# Myh6 Myosin-6, Mus musculus

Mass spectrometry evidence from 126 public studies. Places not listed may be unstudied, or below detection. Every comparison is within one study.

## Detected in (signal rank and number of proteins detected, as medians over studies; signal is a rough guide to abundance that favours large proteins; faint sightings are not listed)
* left ventricle — #1 of 4700 (6 studies, 1 to 7)
* heart infarct border zone — #1 of 2900 (1 study)
* right atrium — #2 of 5500 (2 studies, 1 to 2)
* left atrium — #2 of 5300 (2 studies, 1 to 2)
* heart — #2 of 3200 (35 studies, middle half 1 to 8)
* right ventricle — #2 of 4800 (4 studies, 1 to 6)
* cardiomyocytes — #2 of 1800 (3 studies, 1 to 15)
* heart left ventricle — #2 of 2500 (8 studies, middle half 1 to 5)
* cardiac outflow tract — #25 of 6200 (1 study)
* rectus femoris muscle — #27 of 2700 (1 study)
* thoracic aorta — #57 of 7900 (1 study)
* embryonic heart ventricle — #30 of 500 (1 study)
* lung — #140 of 6300 (13 studies, middle half 120 to 270)
* lung endothelial cells — #75 of 900 (1 study)
* skeletal muscle fibers — #190 of 1700 (2 studies, 73 to 310)
* gastrocnemius muscle — #330 of 2900 (2 studies, 320 to 330)
* type II pneumocytes — #250 of 1600 (1 study)
* soleus muscle — #410 of 3800 (4 studies, 45 to 660)
* skeletal muscle — #440 of 4200 (6 studies, 61 to 2100)
* colon (Mus musculus with Citrobacter rodentium) — #500 of 4700 (1 study)
* lung tumor — #540 of 4400 (1 study)
* muscle-tendon junction — #490 of 3400 (1 study)
* tibialis anterior muscle — #440 of 2000 (3 studies, 340 to 1900)
* tendon — #590 of 3000 (2 studies, 200 to 990)
* head — #840 of 5800 (1 study)
* monocytic MDSCs — #500 of 1900 (1 study)
* urine — #540 of 2000 (1 study)
* cortical GFP-negative cells — #950 of 4700 (1 study)
* aorta — #860 of 3600 (3 studies, 800 to 2800)
* quadriceps muscle — #800 of 2600 (2 studies, 300 to 1300)
* stomach — #1500 of 7100 (1 study)
* kidney glomerulus — #1700 of 8800 (1 study)
* bone marrow neutrophils — #1100 of 3400 (1 study)
* muscle — #940 of 2200 (2 studies, 360 to 1500)
* brown adipose tissue — #1500 of 4300 (3 studies, 77 to 2600)
* small intestine — #2300 of 6900 (1 study)
* adipose tissue — #2800 of 6500 (1 study)
* diaphragm — #3000 of 6100 (1 study)
* Th2 cells — #3400 of 7100 (1 study)
* glomerulus — #2500 of 4000 (1 study)
* thymus — #4100 of 7900 (2 studies, 3100 to 5200)
* hepatoma cells — #4400 of 8600 (1 study)
* colon — #4800 of 8800 (1 study)

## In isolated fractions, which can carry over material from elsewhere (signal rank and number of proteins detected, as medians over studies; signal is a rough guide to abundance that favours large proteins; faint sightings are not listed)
* heart left ventricle, soluble fraction — #1 of 3800 (1 study)
* heart, decellularized extracellular matrix — #2 of 2600 (1 study)
* heart, integral membranes — #5 of 1100 (1 study)
* heart, membranes — #52 of 3800 (2 studies, 1 to 100)
* lung, nuclear extract — #110 of 7400 (1 study)
* heart, amyloid fibrils — #31 of 310 (1 study)
* heart, mitochondria — #68 of 1100 (8 studies, middle half 42 to 110)
* tail tendon, soluble fraction — #190 of 2600 (1 study)
* blood plasma, extracellular vesicles — #410 of 1500 (1 study)
* lung, integral membranes — #650 of 2200 (1 study)
* lung, extracellular vesicles — #790 of 2600 (1 study)
* cerebellum, synaptic membranes — #880 of 3000 (1 study)

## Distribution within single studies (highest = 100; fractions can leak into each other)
* heart 100, skeletal muscle 23, lung 13, telencephalon 11, down to spleen 9
* muscle-tendon junction 100, skeletal muscle 64, tendon 35
* heart 100, skeletal muscle 5, lung 2, spleen 1, down to subcutaneous white adipose tissue 1

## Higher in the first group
* monocytic MDSC vs TAM, in purified monocytic myeloid-derived suppressor cells differentiated ex vivo from bone marrow of C57BL/6 mice vs ex vivo differentiated bone marrow-derived myeloid cells of C57BL/6 mice cultured in B16F0-MCSF conditioned medium: 2.3-fold (n=3)

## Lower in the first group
* T-cadherin siRNA vs control siRNA, in C2C12 mouse myotubes: 3.5-fold (n=4)
* DSS colitis day 80 vs healthy, in decellularized extracellular matrix of colon from mice: 4.9-fold (n=5)
* Ssbp1 knockout vs control, in ultrapure mitochondria isolated from hearts of 17-week-old mice: 4.2-fold (n=5)
* heterozygous Chchd10 mutant knock-in vs wild type, in heart tissue of mice: 2.6-fold (n=4)
* cardiac-specific Cox10 knockout vs wild type, in heart of young mice: 1.5-fold (n=5)
* Polrmt knockout vs control, in Percoll-purified mitochondria from hearts of mice: 2.1-fold (n=9)
* Tfam knockout vs control, in Percoll-purified mitochondria from hearts of mice: 4.8-fold (n=2)
* Mterf4 knockout vs control, in Percoll-purified mitochondria from hearts of mice: 2.3-fold (n=4)
* high-fat diet-induced obesity vs chow-fed control, in inguinal white adipose tissue of adult male C57BL/6J mice: 2.8-fold (n=5)
* Adh5 knockout vs wild type, both bleomycin-treated, in lung of adult C57BL/6J mice: 1.5-fold (n=3)

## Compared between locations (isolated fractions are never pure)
* GFP-positive interneurons vs GFP-negative cells, both sham, in Mus musculus: 1.8-fold lower (n=6)
* heart vs skeletal muscle, in Mus musculus: 3.9-fold higher (n=4)
* lung vs liver, ZT10, in Mus musculus nuclear extract: 6.6-fold higher (n=3)
* fast-twitch vs slow-twitch fibres, wild type, in single skeletal muscle fibres from mice: 84-fold lower (n=4)
* tendon vs muscle-tendon junction, in soleus muscle of mice, dissected into parts: 3.1-fold lower (n=4)